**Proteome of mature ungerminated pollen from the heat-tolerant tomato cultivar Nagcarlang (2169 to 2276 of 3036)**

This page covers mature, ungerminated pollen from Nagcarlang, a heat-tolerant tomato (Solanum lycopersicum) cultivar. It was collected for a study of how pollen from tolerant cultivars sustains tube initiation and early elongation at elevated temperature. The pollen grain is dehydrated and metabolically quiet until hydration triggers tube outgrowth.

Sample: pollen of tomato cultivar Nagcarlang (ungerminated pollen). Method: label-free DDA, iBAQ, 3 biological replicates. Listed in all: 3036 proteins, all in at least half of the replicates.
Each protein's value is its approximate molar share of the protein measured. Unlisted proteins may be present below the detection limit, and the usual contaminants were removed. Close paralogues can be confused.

Solyc07g041160.3.1membraneprotein(AHRDV3 (Solyc07g041160.3.1 membrane protein (AHRD V3.3 *** AT5G35460.2)): 12 ppm; Solyc08g150138.1.1hypotheticalprotein(AH (Solyc08g150138.1.1 hypothetical protein (AHRD V3.3 *** AT2G25670.2)): 12 ppm; T459_25750 (Solyc10g086137.3.1 BTB/POZ domain-containing protein (AHRD V3.11 *** tr) from Capsicum annuum: 12 ppm; BVC80_1395g37 (Solyc01g067100.4.1 Cullin (AHRD V3.3 *** A0A200Q1J8_9MAGN)) from Macleaya cordata: 12 ppm; A0A2G3CE89 (Solyc04g009920.3.1 Hexosyltransferase (AHRD V3.3 *** A0A2G3CE89_CAPCH)): 12 ppm; L195_g012182 (Solyc12g005580.2.1 Syntaxin-124-like protein (AHRD V3.3 *** A0A2K3PJM5_TRIPR)) from Trifolium pratense: 12 ppm; KFL_001220070 (Solyc05g054240.3.1 Arginine methyltransferase (AHRD V3.3 *** A0A1Y1HZY4_KLENI)) from Klebsormidium nitens: 12 ppm; T459_32124 (Solyc01g111360.3.1 Peptidyl-prolyl cis-trans isomerase (AHRD V3.3 *** A0A1U8DY34_CAPAN)) from Capsicum annuum: 12 ppm; A0A2G3AVA8 (Solyc12g098670.3.1 Signal peptide peptidase-like 3 (AHRD V3.3 *** A0A2G3AVA8_CAPCH)): 12 ppm; Solyc04g079740.3.1tRNA-processingribonuc (Solyc04g079740.3.1 tRNA-processing ribonuclease BN (AHRD V3.3 *** AT1G48460.1)): 11 ppm.
CTI12_AA336210 (Solyc01g068160.4.1 Pyridoxal phosphate (PLP)-dependent transferases superfamily protein (AHRD V3.3 *** A0A2U1MVH0_ARTAN)) from Artemisia annua: 11 ppm; CQW23_20940 (Solyc01g109530.3.1 Proline-rich receptor-like protein kinase PERK7 (AHRD V3.3 *** A0A2G2WA26_CAPBA)) from Capsicum baccatum: 11 ppm; T459_17631 (Solyc04g005300.4.1 D-aminoacyl-tRNA deacylase (AHRD V3.3 *-* A0A1U8F9A2_CAPAN)) from Capsicum annuum: 11 ppm; GLOINDRAFT_347569 (Solyc07g041200.3.1 Alpha/beta superfamily hydrolase (AHRD V3.3 *** U9TV27_RHIID)) from Rhizophagus irregularis: 11 ppm; Q9FEW7 (Solyc07g053615.2.1 DnaJ like protein (AHRD V3.11 *** tr) from Solanum lycopersicum: 11 ppm; BVC80_1717g66 (Solyc12g009030.2.1 WD40 repeat (AHRD V3.3 *** A0A200Q1Z4_9MAGN)) from Macleaya cordata: 11 ppm; B5LAV1 (Solyc05g009030.5.1 3-isopropylmalate dehydrogenase (AHRD V3.11 *** tr) from Capsicum annuum: 11 ppm; NbNADK3 (Solyc07g062150.3.1 NAD kinase (AHRD V3.3 *** F2Z9R6_NICBE)) from Nicotiana benthamiana: 11 ppm; Solyc02g078640.3.1ProteinMO.1 (Solyc02g078640.3.1 Protein MO.1): 11 ppm; Solyc09g082160.4.1hypotheticalprotein(AH (Solyc09g082160.4.1 hypothetical protein (AHRD V3.3 *** AT1G05430.1)): 11 ppm.
A0A2G3CNL7 (Solyc04g072910.3.1 Endoplasmic reticulum-Golgi intermediate compartment protein 3 (AHRD V3.3 *** A0A2G3CNL7_CAPCH)): 11 ppm; LOC108995623 (Solyc07g008170.2.1 methyl-CpG-binding domain-containing protein 11-like (AHRD V3.3 *-* A0A2I4F545_9ROSI)) from Juglans regia: 11 ppm; T459_24521 (Solyc12g009990.2.1 Signal recognition particle receptor subunit alpha (AHRD V3.3 *** A0A2G2YVH0_CAPAN)) from Capsicum annuum: 11 ppm; Solyc03g116500.4.1polygalacturonase(XOPG (Solyc03g116500.4.1 polygalacturonase (XOPG1)): 11 ppm; Solyc09g092520.3.1xyloglucanendotransgly (Solyc09g092520.3.1 xyloglucan endotransglycosylase): 11 ppm; Solyc02g083590.3.1dehydroquinatesynthase (Solyc02g083590.3.1 dehydroquinate synthase): 11 ppm; Solyc09g016940.4.1binderofUS.1 (Solyc09g016940.4.1 binder of US.1): 11 ppm; CQW23_31016 (Solyc03g121410.3.1 Serine/threonine-protein phosphatase 2A 55 kDa regulatory subunit B (AHRD V3.3 *** A0A2G2V8X2_CAPBA)) from Capsicum baccatum: 11 ppm; Solyc04g072800.4.12 (Solyc04g072800.4.1 2,3-bisphosphoglycerate-dependent phosphoglycerate mutase (AHRD V3.3 *** A0A2G3CNK4_CAPCH)): 11 ppm; SAC9 (Solyc08g044400.3.1 SacI homology domain-containing protein / WW domain-containing protein (AHRD V3.3 *** F4J9G0_ARATH)) from Arabidopsis thaliana: 11 ppm.
T459_34820 (Solyc05g055420.4.1 Glycosyltransferase family protein 64 protein C5 (AHRD V3.3 *** A0A1U8GRM7_CAPAN)) from Capsicum annuum: 11 ppm; T459_10910 (Solyc12g044290.2.1 Malonate--CoA ligase (AHRD V3.3 *-* A0A2G3A3J5_CAPAN)) from Capsicum annuum: 11 ppm; BVC80_8127g7 (Solyc11g011840.2.1 Oxidoreductase (AHRD V3.3 *** A0A200R904_9MAGN)) from Macleaya cordata: 11 ppm; BVC80_1835g446 (Solyc11g069830.2.1 Arsenical pump ATPase (AHRD V3.3 *** A0A200R5Q6_9MAGN)) from Macleaya cordata: 11 ppm; FisN_7Hh302 (Solyc07g063040.3.1 Methylthioribulose-1-phosphate dehydratase (AHRD V3.3 *** A0A1Z5KSY2_FISSO)) from Fistulifera solaris: 11 ppm; CFOL_v3_19941 (Solyc05g049870.3.1 LIM domain-containing protein (AHRD V3.3 *** A0A1Q3C877_CEPFO)) from Cephalotus follicularis: 11 ppm; LOC109001299 (Solyc01g005240.4.1 Aspartokinase (AHRD V3.3 *** A0A2I4FQZ8_9ROSI)) from Juglans regia: 11 ppm; LOC108986428 (Solyc08g075440.4.1 conserved oligomeric Golgi complex subunit 6 (AHRD V3.3 *** A0A2I4E5B9_9ROSI)) from Juglans regia: 11 ppm; Solyc10g007180.2.1MultipleorganellarRNAe (Solyc10g007180.2.1 Multiple organellar RNA editing factor 8, chloroplastic/mitochondrial (AHRD V3.3 *-* A0A2G3BCH1_CAPCH)): 11 ppm; T459_25360 (Solyc04g005850.1.1 Exocyst complex component EXO84A (AHRD V3.3 *** A0A2G2YKH9_CAPAN)) from Capsicum annuum: 11 ppm.
CQW23_07391 (Solyc03g093970.3.1 Signal recognition particle subunit SRP68 (AHRD V3.3 *** A0A2G2X690_CAPBA)) from Capsicum baccatum: 11 ppm; P93027 (Solyc01g107130.4.1 Vacuolar sorting receptor homolog (AHRD V3.3 *** P93027_ARATH)) from Arabidopsis thaliana: 11 ppm; Solyc12g006200.1.1calciumion-bindingprot (Solyc12g006200.1.1 calcium ion-binding protein (AHRD V3.3 *** AT4G12700.1)): 11 ppm; Solyc10g083270.3.1Alpha/betahydrolasedom (Solyc10g083270.3.1 Alpha/beta hydrolase domain-containing protein .1): 11 ppm; LOC100280816 (Solyc01g109930.4.1 Inositol-1-monophosphatase (AHRD V3.3 *** B6SMK8_MAIZE)) from Zea mays: 11 ppm; GLYR2 (Solyc03g121720.2.1 Glyoxylate reductase 2 (AHRD V3.3 *** A0A1P8AS42_ARATH)) from Arabidopsis thaliana: 11 ppm; T459_04456 (Solyc02g022930.3.1 3-hydroxyisobutyrate dehydrogenase (AHRD V3.3 *** A0A1U8FBY0_CAPAN)) from Capsicum annuum: 11 ppm; K4CZZ0 (Solyc10g047270.2.1 Potassium transporter (AHRD V3.3 *** K4CZZ0_SOLLC)): 11 ppm; CQW23_14845 (Solyc06g065170.4.1 Vacuolar protein-sorting-associated protein 11-like protein (AHRD V3.3 *** A0A2G2WKC4_CAPBA)) from Capsicum baccatum: 11 ppm; T459_22143 (Solyc01g096990.5.1 Vacuolar protein sorting-associated protein 9A (AHRD V3.11 *** tr) from Capsicum annuum: 11 ppm.
T459_25601 (Solyc10g049710.2.1 ATP-dependent Clp protease proteolytic subunit (AHRD V3.3 *** A0A2G2YL68_CAPAN)) from Capsicum annuum: 11 ppm; MRH10.6 (Solyc06g083730.3.1 Nuclear transport factor 2 (NTF2) family protein with RNA binding (RRM-RBD-RNP motifs) domain-containing protein (AHRD V3.3 *** F4K7E0_ARATH)) from Arabidopsis thaliana: 11 ppm; Solyc09g065540.3.1biotin-bindingprotein (Solyc09g065540.3.1 biotin-binding protein): 11 ppm; LOC108995520 (Solyc04g080000.1.1 peroxisomal membrane protein 11A (AHRD V3.3 *** A0A2I4F4R2_9ROSI)) from Juglans regia: 11 ppm; LOC109020640 (Solyc12g005780.3.1 traB domain-containing protein-like (AHRD V3.3 *** A0A2I4HRB9_9ROSI)) from Juglans regia: 11 ppm; A0A0D5XRL2 (Solyc09g091570.2.1 2-octaprenyl-3-methyl-6-methoxy-1,4-benzoquinol hydroxylase (AHRD V3.3 *** A0A0D5XRL2_9PSED)) from Pseudomonas chlororaphis: 11 ppm; ATTIM21L-1 (Solyc03g095470.3.1 Import inner membrane translocase subunit (AHRD V3.3 *** Q9SHB0_ARATH)) from Arabidopsis thaliana: 11 ppm; T459_22018 (Solyc01g096060.4.1 Exportin-2 (AHRD V3.3 *** A0A2G2YYL9_CAPAN)) from Capsicum annuum: 11 ppm; Solyc04g049290.2.1TRAF-likesuperfamilypr (Solyc04g049290.2.1 TRAF-like superfamily protein (AHRD V3.3 *-* AT3G11950.5)): 11 ppm; T459_13787 (Solyc05g054040.4.1 Transmembrane 9 superfamily member (AHRD V3.3 *** A0A1U8GL93_CAPAN)) from Capsicum annuum: 11 ppm.
A0A1U8E166 (Solyc01g080170.3.1 Hydroxymethylglutaryl-CoA lyase, mitochondrial (AHRD V3.3 *** A0A1U8E166_CAPAN)) from Capsicum annuum: 11 ppm; T459_28792 (Solyc11g069230.3.1 Syntaxin-73 (AHRD V3.3 *** A0A2G2YHV2_CAPAN)) from Capsicum annuum: 11 ppm; A0A2G3BG70 (Solyc10g084050.2.1 Cell division cycle protein 48-like protein (AHRD V3.3 *** A0A2G3BG70_CAPCH)): 11 ppm; A0A318DU47 (Solyc05g052260.3.1 O-acetyl-ADP-ribose deacetylase (Regulator of RNase III) (AHRD V3.3 *** A0A318DU47_9GAMM)): 11 ppm; BVC80_271g7 (Solyc10g078790.1.1 Muniscin C-terminal mu homology domain (AHRD V3.3 *** A0A200Q163_9MAGN)) from Macleaya cordata: 11 ppm; Solyc09g008670.3.1threoninedeaminase (Solyc09g008670.3.1 threonine deaminase): 11 ppm; A0A2G3AWX1 (Solyc01g100720.3.1 Importin subunit alpha (AHRD V3.3 *** A0A2G3AWX1_CAPCH)): 11 ppm; CQW23_05609 (Solyc02g094640.4.1 Acetyl-coenzyme A synthetase (AHRD V3.3 *** A0A2G2XHZ6_CAPBA)) from Capsicum baccatum: 11 ppm; CQW23_01487 (Solyc01g091070.3.1 Methionine aminopeptidase (AHRD V3.3 *** A0A2G2XNQ4_CAPBA)) from Capsicum baccatum: 11 ppm; T459_33450 (Solyc12g010540.1.1 UDP-glucuronate 4-epimerase 4 (AHRD V3.3 *** A0A1U8F5Z6_CAPAN)) from Capsicum annuum: 11 ppm.
A0A2G3CBC8 (Solyc06g074250.4.1 Vesicle-associated membrane protein (AHRD V3.11 *** tr): 11 ppm; CTI12_AA135660 (Solyc12g042570.2.1 Protein phosphatase 2C family protein (AHRD V3.3 *** A0A2U1P9P3_ARTAN)) from Artemisia annua: 11 ppm; G5DW78 (Solyc11g068500.2.1 Sec23/sec24 transport family protein (AHRD V3.3 *** G5DW78_SILLA)) from Silene latifolia: 11 ppm; Solyc01g102480.3.1organicsolutetransport (Solyc01g102480.3.1 organic solute transporter ostalpha protein (DUF300) (AHRD V3.3 *** AT5G26740.3)): 11 ppm; At5g02080 (Solyc12g056840.2.1 Phosphopantothenate-cysteine ligase-like protein (AHRD V3.3 *** A0A1P8BFH8_ARATH)) from Arabidopsis thaliana: 11 ppm; A0A2G2YPG4 (Solyc09g010090.6.1 Beta-fructofuranosidase, insoluble isoenzyme 1 (AHRD V3.11 *** tr) from Capsicum annuum: 10 ppm; Solyc08g006480.4.1flocculationproteinChr: 10 ppm; A0A2G3BKE7 (Solyc09g014770.3.1 AMP deaminase (AHRD V3.3 *** A0A2G3BKE7_CAPCH)): 10 ppm; Solyc11g072460.2.1NEDD8-activatingenzyme (Solyc11g072460.2.1 NEDD8-activating enzyme .1): 10 ppm; ycf15 (Solyc00g500064.1.1 Ycf15 (AHRD V3.3 *-* A0A346JLD3_9ASTE)) from Hydrangea serrata: 10 ppm.
CTI12_AA520770 (Solyc01g094060.4.1 BEACH domain-containing protein (AHRD V3.3 *-* A0A2U1L7V5_ARTAN)) from Artemisia annua: 10 ppm; T459_30531 (Solyc12g044300.2.1 Malonate--CoA ligase (AHRD V3.3 *** A0A2G2Y8M1_CAPAN)) from Capsicum annuum: 10 ppm; A0A2G3CVX7 (Solyc03g007120.3.1 Protein trichome birefringence-like 18 (AHRD V3.3 *** A0A2G3CVX7_CAPCH)): 10 ppm; T459_18136 (Solyc06g075020.3.1 ABC transporter G family member 24 (AHRD V3.3 *** A0A2G2ZDQ8_CAPAN)) from Capsicum annuum: 10 ppm; A0A2G2V8K0 (Solyc03g117940.3.1 U2 small nuclear ribonucleoprotein A (AHRD V3.3 *** A0A2G2V8K0_CAPBA),Pfam:PF14580) from Capsicum baccatum: 10 ppm; Solyc02g087170.4.1GPIethanolaminephospha (Solyc02g087170.4.1 GPI ethanolamine phosphate transferase.1): 10 ppm; CQW23_28956 (Solyc12g095930.2.1 Serine hydroxymethyltransferase (AHRD V3.3 *** A0A2G2VI47_CAPBA)) from Capsicum baccatum: 10 ppm; A0A2G3B1E4 (Solyc11g006320.2.1 Ubiquitin carboxyl-terminal hydrolase 12 (AHRD V3.3 *** A0A2G3B1E4_CAPCH)): 10 ppm; A0A2G3CE29 (Solyc04g010260.3.1 Splicing factor 3B subunit 3 (AHRD V3.3 *** A0A2G3CE29_CAPCH)): 10 ppm; At3g19870 (Solyc10g079850.2.1 AP-5 complex subunit beta-like protein (AHRD V3.3 *** Q9LT22_ARATH)) from Arabidopsis thaliana: 10 ppm.
T459_12261 (Solyc11g030720.2.1 2-alkenal reductase (NADP(+)-dependent) (AHRD V3.3 *** A0A2G2ZP98_CAPAN)) from Capsicum annuum: 10 ppm; Solyc02g079950.3.1photosystemIIoxygen-ev (Solyc02g079950.3.1 photosystem II oxygen-evolving complex protein 3): 10 ppm; Solyc06g008520.4.1Bet1-likeSNARE1.1 (Solyc06g008520.4.1 Bet1-like SNARE 1.1): 10 ppm; CTI12_AA480590 (Solyc04g078130.4.1 Syntaxin/t-SNARE family protein (AHRD V3.3 *** A0A2U1LKM2_ARTAN)) from Artemisia annua: 10 ppm; T459_21578 (Solyc08g021920.4.1 DnaJ-like protein subfamily C GRV2 (AHRD V3.3 *** A0A2G2YXE7_CAPAN)) from Capsicum annuum: 10 ppm; F4J3J5 (Solyc02g086520.3.1 Proline-rich receptor-like kinase, putative (DUF1421) (AHRD V3.3 *-* F4J3J5_ARATH)) from Arabidopsis thaliana: 10 ppm; Solyc08g041810.1.1hypotheticalprotein(AH (Solyc08g041810.1.1 hypothetical protein (AHRD V3.3 *-* AT5G35090.1)): 10 ppm; A0A2G3A413 (Solyc03g121100.4.1 acid phosphatase 1-like (AHRD V3.3 *** A0A2G3A413_CAPAN)): 10 ppm; Solyc10g086410.3.1LEHSC270hsc-2heatshock (Solyc10g086410.3.1 LEHSC270 hsc-2heat shock protein cognate 70): 10 ppm; LOC109020867 (Solyc05g018610.3.1 chaperone protein dnaJ 49-like (AHRD V3.3 *** A0A2I4HS13_9ROSI)) from Juglans regia: 10 ppm.
A0A2G3BP42 (Solyc12g009150.2.1 Protein trichome birefringence-like 16 (AHRD V3.3 *** A0A2G3BP42_CAPCH)): 10 ppm; CQW23_14861 (Solyc11g072970.2.1 Nudix hydrolase 9 (AHRD V3.3 *** A0A2G2WKD2_CAPBA)) from Capsicum baccatum: 10 ppm; BVC80_9065g28 (Solyc11g010890.3.1 Exostosin-like (AHRD V3.3 *** A0A200PNJ6_9MAGN)) from Macleaya cordata: 10 ppm; CQW23_15597 (Solyc06g074090.3.1 7-dehydrocholesterol reductase (AHRD V3.3 *** A0A2G2WMN4_CAPBA)) from Capsicum baccatum: 10 ppm; CTI12_AA003850 (Solyc06g059980.3.1 O-fucosyltransferase family protein (AHRD V3.3 *** A0A2U1QP00_ARTAN)) from Artemisia annua: 10 ppm; LOC109002631 (Solyc11g073280.2.1 THO complex subunit 4A-like (AHRD V3.3 *** A0A2I4FWJ6_9ROSI)) from Juglans regia: 10 ppm; A0A0M9UMR7 (Solyc10g005590.5.1 Serine/arginine-rich-splicing factor SR45 (AHRD V3.11 *-* tr) from Nicotiana attenuata: 10 ppm; T459_01280 (Solyc08g069231.1.1 L-arabinokinase (AHRD V3.3 *** A0A2G3AGT3_CAPAN)) from Capsicum annuum: 10 ppm.